## Plasmodium falciparum PF3D7_1433000 Nucleolar protein 10

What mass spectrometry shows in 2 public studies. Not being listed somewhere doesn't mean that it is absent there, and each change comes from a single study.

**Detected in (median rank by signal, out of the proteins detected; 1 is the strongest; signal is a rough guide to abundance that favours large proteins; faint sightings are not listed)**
• gametocytes	#1000 of 4300 (1 study)
• cultured cells	#1100 of 4200 (1 study)
• asexual blood stage (Plasmodium falciparum with Homo sapiens)	#2200 of 5900 (1 study)

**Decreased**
• Plasmodium falciparum IGP2 gametocytes in cultured human red blood cells; DPL deletion vs wild type, day 6: 1.6-fold (n=4)